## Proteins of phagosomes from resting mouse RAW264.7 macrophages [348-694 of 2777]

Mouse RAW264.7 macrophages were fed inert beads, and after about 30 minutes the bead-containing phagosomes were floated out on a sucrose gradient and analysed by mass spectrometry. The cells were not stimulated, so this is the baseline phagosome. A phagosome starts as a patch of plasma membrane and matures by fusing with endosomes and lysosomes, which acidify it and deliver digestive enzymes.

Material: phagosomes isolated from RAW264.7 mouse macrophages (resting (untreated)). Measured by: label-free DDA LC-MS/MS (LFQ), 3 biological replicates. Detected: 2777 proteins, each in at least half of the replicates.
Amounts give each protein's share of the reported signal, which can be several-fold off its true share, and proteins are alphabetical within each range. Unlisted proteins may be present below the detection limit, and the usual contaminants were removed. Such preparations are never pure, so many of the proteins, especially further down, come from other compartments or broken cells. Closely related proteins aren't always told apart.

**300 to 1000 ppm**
Gene	Protein id	Protein
Abca3	Q8R420	Phospholipid-transporting ATPase ABCA3
Abcb1b/Abcb1a	P06795	ATP-dependent translocase ABCB1
Acaa2	Q8BWT1	3-ketoacyl-CoA thiolase, mitochondrial
Aifm1	Q9Z0X1	Apoptosis-inducing factor 1, mitochondrial
Anxa11	P97384	Annexin A11
Ap2a2	P17427	AP-2 complex subunit alpha-2
Arhgef10l	A2AWP8	Rho guanine nucleotide exchange factor 10-like protein
Asah1	Q9WV54	Acid ceramidase
Atp1b3	P97370	Sodium/potassium-transporting ATPase subunit beta-3
Atp5f1c	Q91VR2	ATP synthase F(1) complex subunit gamma, mitochondrial
Atp5f1d	Q9D3D9	ATP synthase F(1) complex subunit delta, mitochondrial
Atp5pf	P97450	ATP synthase peripheral stalk subunit F6, mitochondrial
Atp5po	Q9DB20	ATP synthase peripheral stalk subunit OSCP, mitochondrial
Atp6v0c	P63082	V-type proton ATPase 16 kDa proteolipid subunit c
Blvrb	Q923D2	Flavin reductase (NADPH)
Ccdc88b	Q4QRL3	Coiled-coil domain-containing protein 88B
Cct2	P80314	T-complex protein 1 subunit beta
Ccz1	Q8C1Y8	Vacuolar fusion protein CCZ1 homolog
Cd72	P21855	B-cell differentiation antigen CD72
Cdk2	P97377	Cyclin-dependent kinase 2
Cep41	Q99NF3	Centrosomal protein of 41 kDa
Ckap5	A2AGT5	Cytoskeleton-associated protein 5
Cox5b	P19536	Cytochrome c oxidase subunit 5B, mitochondrial
Cst3	P21460	Cystatin-C
Ddost	O54734	Dolichyl-diphosphooligosaccharide--protein glycosyltransferase 48 kDa subunit
Ddx6	P54823	Probable ATP-dependent RNA helicase DDX6
Eef1d	P57776	Elongation factor 1-delta
Eef1g	Q9D8N0	Elongation factor 1-gamma
Eif3d	O70194	Eukaryotic translation initiation factor 3 subunit D
Eif3l	Q8QZY1	Eukaryotic translation initiation factor 3 subunit L
Esd	Q9R0P3	S-formylglutathione hydrolase
Fam222b	Q6P539	Protein FAM222B
Fhl3	Q9R059	Four and a half LIM domains protein 3
Frg1	P97376	Protein FRG1
Fxr1	Q61584	RNA-binding protein FXR1
Gdi2	Q61598	Rab GDP dissociation inhibitor beta
Gnb2	P62880	Guanine nucleotide-binding protein G(I)/G(S)/G(T) subunit beta-2
Got2	P05202	Aspartate aminotransferase, mitochondrial
H2-L	P01897	H-2 class I histocompatibility antigen, L-D alpha chain
Hadha	Q8BMS1	Trifunctional enzyme subunit alpha, mitochondrial
Hexb	P20060	Beta-hexosaminidase subunit beta
Hmces	Q8R1M0	Abasic site processing protein HMCES
Hnrnpa0	Q9CX86	Heterogeneous nuclear ribonucleoprotein A0
Hnrnpd	Q60668	Heterogeneous nuclear ribonucleoprotein D0
Hnrnpf	Q9Z2X1	Heterogeneous nuclear ribonucleoprotein F
Hsp90aa1	P07901	Heat shock protein HSP 90-alpha
Inpp5d	Q9ES52	Phosphatidylinositol 3,4,5-trisphosphate 5-phosphatase 1
Irgm1	Q60766	Immunity-related GTPase family M protein 1
Kras	P32883	GTPase KRas
Lamp2	P17047	Lysosome-associated membrane glycoprotein 2
Lamtor2	Q9JHS3	Ragulator complex protein LAMTOR2
Lamtor4	Q8CF66	Ragulator complex protein LAMTOR4
Lgals3	P16110	Galectin-3
Mark2	Q05512	Serine/threonine-protein kinase MARK2
Mdh2	P08249	Malate dehydrogenase, mitochondrial
Napa	Q9DB05	Alpha-soluble NSF attachment protein
Nsf	P46460	Vesicle-fusing ATPase
Parp1	P11103	Poly [ADP-ribose] polymerase 1
Pcbp1	P60335	Poly(rC)-binding protein 1
Pcna	P17918	Proliferating cell nuclear antigen
Pdcd6ip	Q9WU78	Programmed cell death 6-interacting protein
Pip4p1	Q3TWL2	Type 1 phosphatidylinositol 4,5-bisphosphate 4-phosphatase
Polr3k	Q9CQZ7	DNA-directed RNA polymerase III subunit RPC10
Por	P37040	NADPH--cytochrome P450 reductase
Psen1	P49769	Presenilin-1
Pspc1	Q8R326	Paraspeckle component 1
Rab18	P35293	Ras-related protein Rab-18
Ran	P62827	GTP-binding nuclear protein Ran
Rap2b	P61226	Ras-related protein Rap-2b
Rbm3	O89086	RNA-binding protein 3
Rcc1	Q8VE37	Regulator of chromosome condensation
Rnf114	Q9ET26	E3 ubiquitin-protein ligase RNF114
Rnh1	Q91VI7	Ribonuclease inhibitor
Rpl11	Q9CXW4	Large ribosomal subunit protein uL5
Rpl22	P67984	Large ribosomal subunit protein eL22
Rpl4	Q9D8E6	Large ribosomal subunit protein uL4
Rpl7a	P12970	Large ribosomal subunit protein eL8
Rplp0	P14869	Large ribosomal subunit protein uL10
Rplp2	P99027	Large ribosomal subunit protein P2
Rps11	P62281	Small ribosomal subunit protein uS17
Rps16	P14131	Small ribosomal subunit protein uS9
Scamp1	Q8K021	Secretory carrier-associated membrane protein 1
Slc38a2	Q8CFE6	Sodium-coupled neutral amino acid symporter 2
Smarca5	Q91ZW3	SWI/SNF-related matrix-associated actin-dependent regulator of chromatin subfamily A member 5
Smpdl3b	P58242	Acid sphingomyelinase-like phosphodiesterase 3b
Snap23	O09044	Synaptosomal-associated protein 23
Snx3	O70492	Sorting nexin-3
Spns1	Q8R0G7	Protein spinster homolog 1
Sppl2a	Q9JJF9	Signal peptide peptidase-like 2A
Ssr4	Q62186	Translocon-associated protein subunit delta
Stx8	O88983	Syntaxin-8
Suclg1	Q9WUM5	Succinate--CoA ligase [ADP/GDP-forming] subunit alpha, mitochondrial
Tbl1x	Q9QXE7	F-box-like/WD repeat-containing protein TBL1X
Tkt	P40142	Transketolase
Tlr7	P58681	Toll-like receptor 7
Tmed10	Q9D1D4	Transmembrane emp24 domain-containing protein 10
Tomm34	Q9CYG7	Mitochondrial import receptor subunit TOM34
Tpm3	P21107	Tropomyosin alpha-3 chain
Tyrobp	O54885	TYRO protein tyrosine kinase-binding protein
Ube2m	P61082	NEDD8-conjugating enzyme Ubc12
Unc93b1	Q8VCW4	Protein unc-93 homolog B1
Uqcrc2	Q9DB77	Cytochrome b-c1 complex subunit 2, mitochondrial
Vamp4	O70480	Vesicle-associated membrane protein 4
Vcp	Q01853	Transitional endoplasmic reticulum ATPase
Vti1b	O88384	Vesicle transport through interaction with t-SNAREs homolog 1B
Wars1	P32921	Tryptophan--tRNA ligase, cytoplasmic
Wdr91	Q7TMQ7	WD repeat-containing protein 91
Xrn1	P97789	5'-3' exoribonuclease 1
Ybx1	P62960	Y-box-binding protein 1
Ywhag	P61982	14-3-3 protein gamma
Ywhaz	P63101	14-3-3 protein zeta/delta

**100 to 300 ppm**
Gene name	Accession	Description
Abcc1	O35379	Multidrug resistance-associated protein 1
Abce1	P61222	ATP-binding cassette sub-family E member 1
Acly	Q91V92	ATP-citrate synthase
Acsl4	Q9QUJ7	Long-chain-fatty-acid--CoA ligase 4
Actn4	P57780	Alpha-actinin-4
Akap13	E9Q394	A-kinase anchor protein 13
Aldh2	P47738	Aldehyde dehydrogenase, mitochondrial
Aldh3b1	Q80VQ0	Aldehyde dehydrogenase family 3 member B1
Aldh9a1	Q9JLJ2	4-trimethylaminobutyraldehyde dehydrogenase
Ankfy1	Q810B6	Rabankyrin-5
Anpep	P97449	Aminopeptidase N
Ap1m1	P35585	AP-1 complex subunit mu-1
Arap1	Q4LDD4	Arf-GAP with Rho-GAP domain, ANK repeat and PH domain-containing protein 1
Arhgap45	Q3TBD2	Rho GTPase-activating protein 45
Arhgdia	Q99PT1	Rho GDP-dissociation inhibitor 1
Arhgef6	Q8K4I3	Rho guanine nucleotide exchange factor 6
Arpc3	Q9JM76	Actin-related protein 2/3 complex subunit 3
Arpc4	P59999	Actin-related protein 2/3 complex subunit 4
Asph	Q8BSY0	Aspartyl/asparaginyl beta-hydroxylase
Atp1a3	Q6PIC6	Sodium/potassium-transporting ATPase subunit alpha-3
Atp5me	Q06185	ATP synthase F(0) complex subunit e, mitochondrial
Atp5pb	Q9CQQ7	ATP synthase peripheral stalk subunit b, mitochondrial
Atp5pd	Q9DCX2	ATP synthase peripheral stalk subunit d, mitochondrial
Atp6ap1	Q9R1Q9	V-type proton ATPase subunit S1
Atp6ap2	Q9CYN9	Renin receptor
Atp6v0a1	Q9Z1G4	V-type proton ATPase 116 kDa subunit a 1
Atp6v0d2	Q80SY3	V-type proton ATPase subunit d 2
Atp8a1	P70704	Phospholipid-transporting ATPase IA
Basp1	Q91XV3	Brain acid soluble protein 1
Bax	Q07813	Apoptosis regulator BAX
Bcl9	Q9D219	B-cell CLL/lymphoma 9 protein
Bst2	Q8R2Q8	Bone marrow stromal antigen 2
Bub3	Q9WVA3	Mitotic checkpoint protein BUB3
Cadm1	Q8R5M8	Cell adhesion molecule 1
Capn1	O35350	Calpain-1 catalytic subunit
Capn2	O08529	Calpain-2 catalytic subunit
Caprin1	Q60865	Caprin-1
Cbr1	P48758	Carbonyl reductase [NADPH] 1
Cdc42ep4	Q9JM96	Cdc42 effector protein 4
Cep170	Q6A065	Centrosomal protein of 170 kDa
Chd4	Q6PDQ2	Chromodomain-helicase-DNA-binding protein 4
Chmp4b	Q9D8B3	Charged multivesicular body protein 4b
Cirbp	P60824	Cold-inducible RNA-binding protein
Clint1	Q99KN9	Clathrin interactor 1
Copa	Q8CIE6	Coatomer subunit alpha
Copb1	Q9JIF7	Coatomer subunit beta
Cox6a1	P43024	Cytochrome c oxidase subunit 6A1, mitochondrial
Cryz	P47199	Quinone oxidoreductase
Ctsl	P06797	Procathepsin L
Ctss	O70370	Cathepsin S
Cttnbp2nl	Q99LJ0	CTTNBP2 N-terminal-like protein
Cyc1	Q9D0M3	Cytochrome c1, heme protein, mitochondrial
Cyfip1	Q7TMB8	Cytoplasmic FMR1-interacting protein 1
Dazap1	Q9JII5	DAZ-associated protein 1
Ddx19a	Q61655	ATP-dependent RNA helicase DDX19A
Dhx9	O70133	ATP-dependent RNA helicase A
Diaph1	O08808	Protein diaphanous homolog 1
Diaph2	O70566	Protein diaphanous homolog 2
Diaph3	Q9Z207	Protein diaphanous homolog 3
Dnaja1	P63037	DnaJ homolog subfamily A member 1
Dnajc3	Q91YW3	DnaJ homolog subfamily C member 3
Dnajc5	P60904	DnaJ homolog subfamily C member 5
Dock2	Q8C3J5	Dedicator of cytokinesis protein 2
Eif2s2	Q99L45	Eukaryotic translation initiation factor 2 subunit 2
Eif2s3x	Q9Z0N1	Eukaryotic translation initiation factor 2 subunit 3, X-linked
Eif3i	Q9QZD9	Eukaryotic translation initiation factor 3 subunit I
Eif4e2	Q8BMB3	Eukaryotic translation initiation factor 4E type 2
Elavl1	P70372	ELAV-like protein 1
Elmo1	Q8BPU7	Engulfment and cell motility protein 1
Eny2	Q9JIX0	Transcription and mRNA export factor ENY2
Epb41	P48193	Protein 4.1
Epb41l2	O70318	Band 4.1-like protein 2
Eps8	Q08509	Epidermal growth factor receptor kinase substrate 8
Ewsr1	Q61545	RNA-binding protein EWS
Fam168a	Q8BGZ2	Protein FAM168A
Fkbp4	P30416	Peptidyl-prolyl cis-trans isomerase FKBP4
Flot1	O08917	Flotillin-1
Fyn	P39688	Tyrosine-protein kinase Fyn
Galnt7	Q80VA0	N-acetylgalactosaminyltransferase 7
Gatad2b	Q8VHR5	Transcriptional repressor p66-beta
Gatd3	Q9D172	Glutamine amidotransferase-like class 1 domain-containing protein 3, mitochondrial
Gba1	P17439	Lysosomal acid glucosylceramidase
Gigyf2	Q6Y7W8	GRB10-interacting GYF protein 2
Glmp	Q9JHJ3	Glycosylated lysosomal membrane protein
Gna13	P27601	Guanine nucleotide-binding protein subunit alpha-13
Gnai3	Q9DC51	Guanine nucleotide-binding protein G(i) subunit alpha-3
Gng12	Q9DAS9	Guanine nucleotide-binding protein G(I)/G(S)/G(O) subunit gamma-12
Grb2	Q60631	Growth factor receptor-bound protein 2
Hdac1	O09106	Histone deacetylase 1
Hdlbp	Q8VDJ3	Vigilin
Hgsnat	Q3UDW8	Heparan-alpha-glucosaminide N-acetyltransferase
Hk1	P17710	Hexokinase-1
Hmmr	Q00547	Hyaluronan mediated motility receptor
Hnrnph2	P70333	Heterogeneous nuclear ribonucleoprotein H2
Hnrnpu	Q8VEK3	Heterogeneous nuclear ribonucleoprotein U
Hook3	Q8BUK6	Protein Hook homolog 3
Hyou1	Q9JKR6	Hypoxia up-regulated protein 1
Idh2	P54071	Isocitrate dehydrogenase [NADP], mitochondrial
Ifi204	P0DOV2	Interferon-activable protein 204
Igsf8	Q8R366	Immunoglobulin superfamily member 8
Irf2bp2	E9Q1P8	Interferon regulatory factor 2-binding protein 2
Itgb1	P09055	Integrin beta-1
Khsrp	Q3U0V1	Far upstream element-binding protein 2
Kif2c	Q922S8	Kinesin-like protein KIF2C
Kif5b	Q61768	Kinesin-1 heavy chain
Lats1	Q8BYR2	Serine/threonine-protein kinase LATS1
Lbr	Q3U9G9	Delta(14)-sterol reductase LBR
Lcp1	Q61233	Plastin-2
Ldha	P06151	L-lactate dehydrogenase A chain
Lig1	P37913	DNA ligase 1
Lman2	Q9DBH5	Vesicular integral-membrane protein VIP36
Map1s	Q8C052	Microtubule-associated protein 1S
Matr3	Q8K310	Matrin-3
Mbp	P04370	Myelin basic protein
Mcrip2	Q9CQB2	MAPK regulated corepressor interacting protein 2
Memo1	Q91VH6	Protein MEMO1
Mki67	E9PVX6	Proliferation marker protein Ki-67
Mlec	Q6ZQI3	Malectin
Mon1b	Q8BMQ8	Vacuolar fusion protein MON1 homolog B
Mpp1	P70290	55 kDa erythrocyte membrane protein
Mtfr1l	Q9CWE0	Mitochondrial fission regulator 1-like
Myadm	O35682	Myeloid-associated differentiation marker
Myl1/Myl3	P05977	Myosin light chain 1/3, skeletal muscle isoform
Ndc80	Q9D0F1	Kinetochore protein NDC80 homolog
Nde1	Q9CZA6	Nuclear distribution protein nudE homolog 1
Ndufa4	Q62425	Cytochrome c oxidase subunit NDUFA4
Ndufs1	Q91VD9	NADH-ubiquinone oxidoreductase 75 kDa subunit, mitochondrial
Nolc1	E9Q5C9	Nucleolar and coiled-body phosphoprotein 1
Npc1	O35604	NPC intracellular cholesterol transporter 1
Nptn	P97300	Neuroplastin
Oas3	Q8VI93	2'-5'-oligoadenylate synthase 3
Ostf1	Q62422	Osteoclast-stimulating factor 1
Otud4	B2RRE7	OTU domain-containing protein 4
Paics	Q9DCL9	Bifunctional phosphoribosylaminoimidazole carboxylase/phosphoribosylaminoimidazole succinocarboxamide synthetase
Pak2	Q8CIN4	Serine/threonine-protein kinase PAK 2
Pdia6	Q922R8	Protein disulfide-isomerase A6
Picalm	Q7M6Y3	Phosphatidylinositol-binding clathrin assembly protein
Pip4p2	Q9CZX7	Type 2 phosphatidylinositol 4,5-bisphosphate 4-phosphatase
Pitpna	P53810	Phosphatidylinositol transfer protein alpha isoform
Plau	P06869	Urokinase-type plasminogen activator
Pld4	Q8BG07	5'-3' exonuclease PLD4
Pold2	O35654	DNA polymerase delta subunit 2
Ppfibp1	Q8C8U0	Liprin-beta-1
Ppil2	Q9D787	RING-type E3 ubiquitin-protein ligase PPIL2
Ppp1ca	P62137	Serine/threonine-protein phosphatase PP1-alpha catalytic subunit
Ppt1	O88531	Palmitoyl-protein thioesterase 1
Prc1	Q99K43	Protein regulator of cytokinesis 1
Prkcd	P28867	Protein kinase C delta type
Pstpip2	Q99M15	Proline-serine-threonine phosphatase-interacting protein 2
Pycr2	Q922Q4	Pyrroline-5-carboxylate reductase 2
Q3UE31	Q3UE31	Uncharacterized protein KIAA0930 homolog
Q8R3Y5	Q8R3Y5	Uncharacterized protein C19orf47 homolog
Rab10	P61027	Ras-related protein Rab-10
Rab1b	Q9D1G1	Ras-related protein Rab-1B
Rab21	P35282	Ras-related protein Rab-21
Rab31	Q921E2	Ras-related protein Rab-31
Rab34	Q64008	Ras-related protein Rab-34
Rab35	Q6PHN9	Ras-related protein Rab-35
Rac1/Rac3	P63001	Ras-related C3 botulinum toxin substrate 1
Rala	P63321	Ras-related protein Ral-A
Ranbp1	P34022	Ran-specific GTPase-activating protein
Ranbp2	Q9ERU9	E3 SUMO-protein ligase RanBP2
Rap1a	P62835	Ras-related protein Rap-1A
Rbm39	Q8VH51	RNA-binding protein 39
Rgs10	Q9CQE5	Regulator of G-protein signaling 10
Rmc1	Q8VC42	Regulator of MON1-CCZ1 complex
Rnf213	E9Q555	E3 ubiquitin-protein ligase RNF213
Rnmt	Q9D0L8	mRNA cap guanine-N(7) methyltransferase
Rpa1	Q8VEE4	Replication protein A 70 kDa DNA-binding subunit
Rpl10a	P53026	Large ribosomal subunit protein uL1
Rpl13	P47963	Large ribosomal subunit protein eL13
Rpl13a	P19253	Large ribosomal subunit protein uL13
Rpl22l1	Q9D7S7	Ribosomal protein eL22-like 1
Rpl3	P27659	Large ribosomal subunit protein uL3
Rpl35a	O55142	Large ribosomal subunit protein eL33
Rpl8	P62918	Large ribosomal subunit protein uL2
Rps10	P63325	Small ribosomal subunit protein eS10
Rps18	P62270	Small ribosomal subunit protein uS13
Rps19	Q9CZX8	Small ribosomal subunit protein eS19
Rps2	P25444	Small ribosomal subunit protein uS5
Rps28	P62858	Small ribosomal subunit protein eS28
Rps4x	P62702	Small ribosomal subunit protein eS4
Rps5	P97461	Small ribosomal subunit protein uS7
Rras2	P62071	Ras-related protein R-Ras2
Rufy1	Q8BIJ7	RUN and FYVE domain-containing protein 1
Scrib	Q80U72	Protein scribble homolog
Sec61b	Q9CQS8	Protein transport protein Sec61 subunit beta
Septin2	P42208	Septin-2
Sf3b3	Q921M3	Splicing factor 3B subunit 3
Sh3bp1	P55194	SH3 domain-binding protein 1
Shmt2	Q9CZN7	Serine hydroxymethyltransferase, mitochondrial
Slc12a4	Q9JIS8	Solute carrier family 12 member 4
Slc12a9	Q99MR3	Solute carrier family 12 member 9
Slc15a4	Q91W98	Solute carrier family 15 member 4
Slc16a1	P53986	Monocarboxylate transporter 1
Slc2a1	P17809	Solute carrier family 2, facilitated glucose transporter member 1
Slc31a1	Q8K211	High affinity copper uptake protein 1
Slco4a1	Q8K078	Solute carrier organic anion transporter family member 4A1
Smu1	Q3UKJ7	WD40 repeat-containing protein SMU1
Snx8	Q8CFD4	Sorting nexin-8
Sp110	Q8BVK9	Sp110 nuclear body protein
Srrm2	Q8BTI8	Serine/arginine repetitive matrix protein 2
Srrt	Q99MR6	Serrate RNA effector molecule homolog
Srsf1	Q6PDM2	Serine/arginine-rich splicing factor 1
Srsf3	P84104	Serine/arginine-rich splicing factor 3
Stip1	Q60864	Stress-induced-phosphoprotein 1
Stx12	Q9ER00	Syntaxin-12
Syf2	Q9D198	Pre-mRNA-splicing factor SYF2
Syngr1	O55100	Synaptogyrin-1
Tes	P47226	Testin
Tgm2	P21981	Protein-glutamine gamma-glutamyltransferase 2
Tmem106a	Q8VC04	Transmembrane protein 106A
Tomm22	Q9CPQ3	Mitochondrial import receptor subunit TOM22 homolog
Tor1aip1	Q921T2	Torsin-1A-interacting protein 1
Tpp1	O89023	Tripeptidyl-peptidase 1
Tprn	A2AI08	Taperin
Trap1	Q9CQN1	Heat shock protein 75 kDa, mitochondrial
Trim28	Q62318	Transcription intermediary factor 1-beta
Trpv2	Q9WTR1	Transient receptor potential cation channel subfamily V member 2
Tuba4a	P68368	Tubulin alpha-4A chain
Txn	P10639	Thioredoxin
Ufd1	P70362	Ubiquitin recognition factor in ER-associated degradation protein 1
Uqcrfs1	Q9CR68	Cytochrome b-c1 complex subunit Rieske, mitochondrial
Vapb	Q9QY76	Vesicle-associated membrane protein-associated protein B
Vat1	Q62465	Synaptic vesicle membrane protein VAT-1 homolog
Vdac3	Q60931	Non-selective voltage-gated ion channel VDAC3
Vgll4	Q80V24	Transcription cofactor vestigial-like protein 4
Vps26a	P40336	Vacuolar protein sorting-associated protein 26A
Vps26b	Q8C0E2	Vacuolar protein sorting-associated protein 26B
Vps35	Q9EQH3	Vacuolar protein sorting-associated protein 35
Vwa5a	Q99KC8	von Willebrand factor A domain-containing protein 5A
Was	P70315	Actin nucleation-promoting factor WAS
Wdr1	O88342	WD repeat-containing protein 1
Wdr81	Q5ND34	WD repeat-containing protein 81
Zdhhc20	Q5Y5T1	Palmitoyltransferase ZDHHC20
Zyx	Q62523	Zyxin